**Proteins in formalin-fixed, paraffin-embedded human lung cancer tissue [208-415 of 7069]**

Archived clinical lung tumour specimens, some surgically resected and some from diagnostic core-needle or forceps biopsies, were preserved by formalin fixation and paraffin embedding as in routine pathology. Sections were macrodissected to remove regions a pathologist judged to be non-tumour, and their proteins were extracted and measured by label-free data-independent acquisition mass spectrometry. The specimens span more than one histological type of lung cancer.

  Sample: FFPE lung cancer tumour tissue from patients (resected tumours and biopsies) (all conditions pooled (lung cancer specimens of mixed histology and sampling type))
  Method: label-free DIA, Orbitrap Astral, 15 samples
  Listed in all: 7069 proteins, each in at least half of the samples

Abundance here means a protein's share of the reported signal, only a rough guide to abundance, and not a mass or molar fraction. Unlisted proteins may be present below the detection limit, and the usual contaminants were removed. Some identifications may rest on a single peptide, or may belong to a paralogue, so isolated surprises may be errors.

rank,gene name,protein id,abundance (%)
208,PFKM,P08237,0.059
209,HNRNPM,P52272,0.058
210,RPL11,P62913,0.058
211,ALDOC,P09972,0.058
212,HNRNPL,P14866,0.058
213,IFIH1,Q9BYX4,0.058
214,MVP,Q14764,0.057
215,EIF4A1,P60842,0.056
216,RPS16,P62249,0.056
217,GNAI2,P04899,0.056
218,POSTN,Q15063,0.056
219,MRPL4,Q9BYD3,0.055
220,SDF2L1,Q9HCN8,0.055
221,RPL12,P30050,0.055
222,AK2,P54819,0.055
223,IGHM,P01871,0.055
224,ENO2,P09104,0.055
225,BDH2,Q9BUT1,0.054
226,RPL3,P39023,0.054
227,ANXA6,P08133,0.054
228,CS,O75390,0.054
229,TUFM,P49411,0.054
230,PSME1,Q06323,0.054
231,PDIA4,P13667,0.053
232,RAB1B,Q9H0U4,0.053
233,SET,Q01105,0.053
234,HNRNPD,Q14103,0.053
235,TAF15,Q92804,0.053
236,ANXA4,P09525,0.053
237,COX5A,P20674,0.053
238,C3,P01024,0.053
239,LCP1,P13796,0.052
240,CA2,P00918,0.052
241,ARPC2,O15144,0.052
242,CLIC1,O00299,0.052
243,SERPINA3,P01011,0.051
244,CYCS,P99999,0.051
245,ARF4,P18085,0.051
246,VCL,P18206,0.051
247,GDI2,P50395,0.051
248,DDX17,Q92841,0.051
249,RPS28,P62857,0.051
250,SELENBP1,Q13228,0.051
251,RPL23A,P62750,0.05
252,TAGLN3,Q9UI15,0.05
253,GSPT1,P15170,0.05
254,RPL8,P62917,0.05
255,APOA2,P02652,0.05
256,EPHX1,P07099,0.05
257,SERPINH1,P50454,0.049
258,CSTB,P04080,0.049
259,PLEC,Q15149,0.049
260,RPS7,P62081,0.049
261,SF3B2,Q13435,0.049
262,VCP,P55072,0.049
263,ASAH1,Q13510,0.048
264,RPL27A,P46776,0.048
265,IL33,O95760,0.048
266,AOC3,Q16853,0.048
267,LTF,P02788,0.048
268,ARHGDIA,P52565,0.048
269,CAP1,Q01518,0.048
270,CAPNS1,P04632,0.048
271,PTBP1,P26599,0.048
272,VDAC1,P21796,0.047
273,RPL10A,P62906,0.047
274,PFKP,Q01813,0.047
275,STOM,P27105,0.047
276,TMED9,Q9BVK6,0.047
277,RPS11,P62280,0.047
278,RPS9,P46781,0.046
279,WDR1,O75083,0.046
280,SRSF2,Q01130,0.046
281,CTSB,P07858,0.046
282,VAT1,Q99536,0.046
283,ALDH1A1,P00352,0.046
284,HMGA1,P17096,0.045
285,CEACAM6,P40199,0.045
286,RPL31,P62899,0.045
287,CACNG6,Q9BXT2,0.045
288,SUB1,P53999,0.045
289,TMED10,P49755,0.045
290,RAB7A,P51149,0.045
291,RPS6,P62753,0.045
292,NRGN,Q92686,0.045
293,VPS35,Q96QK1,0.045
294,SCRN2,Q96FV2,0.044
295,INTS6,Q9UL03,0.044
296,EMILIN1,Q9Y6C2,0.044
297,MEST,Q5EB52,0.044
298,RPL7,P18124,0.044
299,YWHAE,P62258,0.043
300,HSPA9,P38646,0.043
301,RPL26,P61254,0.043
302,XRCC6,P12956,0.043
303,A2M,P01023,0.043
304,DSTN,P60981,0.043
305,RAP1B,P61224,0.043
306,ZYX,Q15942,0.042
307,P4HA2,O15460,0.042
308,RASIP1,Q5U651,0.042
309,HLA-B,P01889,0.042
310,PSMA4,P25789,0.041
311,GIPC1,O14908,0.041
312,SRI,P30626,0.041
313,PRDX4,Q13162,0.041
314,RPS5,P46782,0.041
315,TXNDC5,Q8NBS9,0.041
316,COX6C,P09669,0.041
317,COTL1,Q14019,0.041
318,EHD2,Q9NZN4,0.041
319,SERPINB1,P30740,0.041
320,PGD,P52209,0.041
321,RPL35A,P18077,0.041
322,RPS15A,P62244,0.041
323,RPL27,P61353,0.041
324,CAPZA1,P52907,0.04
325,GSPT2,Q8IYD1,0.04
326,SFPQ,P23246,0.04
327,GNB2,P62879,0.04
328,RPS12,P25398,0.04
329,PCBP1,Q15365,0.04
330,IDH1,O75874,0.04
331,MIF,P14174,0.04
332,FBLN1,P23142,0.04
333,SLC2A3,P11169,0.04
334,ORM2,P19652,0.04
335,RPL7A,P62424,0.04
336,RAB1A,P62820,0.04
337,CNN3,Q15417,0.039
338,RPS8,P62241,0.039
339,OGN,P20774,0.039
340,LTA4H,P09960,0.039
341,DYNLL1,P63167,0.039
342,HPX,P02790,0.039
343,CLTB,P09497,0.039
344,SLC25A3,Q00325,0.038
345,MYL9,P24844,0.038
346,SERBP1,Q8NC51,0.038
347,RPL15,P61313,0.038
348,RPLP0,P05388,0.038
349,SRSF10,O75494,0.037
350,HDGF,P51858,0.037
351,ALDH9A1,P49189,0.037
352,CNDP2,Q96KP4,0.037
353,EEF1D,P29692,0.037
354,IQGAP1,P46940,0.037
355,TLN1,Q9Y490,0.037
356,BANF1,O75531,0.037
357,CNN2,Q99439,0.036
358,TGFBI,Q15582,0.036
359,UBA1,P22314,0.036
360,ALYREF,Q86V81,0.036
361,PRKCSH,P14314,0.036
362,ARPC3,O15145,0.036
363,XRCC5,P13010,0.036
364,NRBF2,Q96F24,0.036
365,F13A1,P00488,0.036
366,ACTR3,P61158,0.036
367,ANP32A,P39687,0.036
368,EZR,P15311,0.036
369,ELN,P15502,0.036
370,RPL23,P62829,0.036
371,H2AC21,Q8IUE6,0.035
372,IDH2,P48735,0.035
373,LMAN1,P49257,0.035
374,PPA1,Q15181,0.035
375,MACROH2A1,O75367,0.035
376,TIMM44,O43615,0.035
377,YWHAG,P61981,0.035
378,ARL6IP5,O75915,0.035
379,LAMP1,P11279,0.035
380,COL14A1,Q05707,0.035
381,RPL30,P62888,0.035
382,RPL4,P36578,0.035
383,TPP1,O14773,0.035
384,CAT,P04040,0.035
385,COX5B,P10606,0.034
386,AK1,P00568,0.034
387,LTBP2,Q14767,0.034
388,RPS2,P15880,0.034
389,GANAB,Q14697,0.034
390,ARHGAP1,Q07960,0.034
391,EHD3,Q9NZN3,0.034
392,HADHA,P40939,0.034
393,CALD1,Q05682,0.034
394,SH3BGRL3,Q9H299,0.033
395,MDH1,P40925,0.033
396,DDX39B,Q13838,0.033
397,ANXA3,P12429,0.033
398,ATP5PO,P48047,0.033
399,CRYZ,Q08257,0.033
400,RTN4,Q9NQC3,0.033
401,COX7B,P24311,0.033
402,KHDRBS1,Q07666,0.033
403,VAPA,Q9P0L0,0.033
404,SCAMP3,O14828,0.033
405,HADHB,P55084,0.033
406,TCP1,P17987,0.033
407,IDH3A,P50213,0.032
408,TNC,P24821,0.032
409,RPL24,P83731,0.032
410,PHB,PHB,0.032
411,SRSF1,Q07955,0.032
412,PPL,O60437,0.032
413,RAB11B,Q15907,0.032
414,ITGB2,P05107,0.032
415,RPN1,P04843,0.032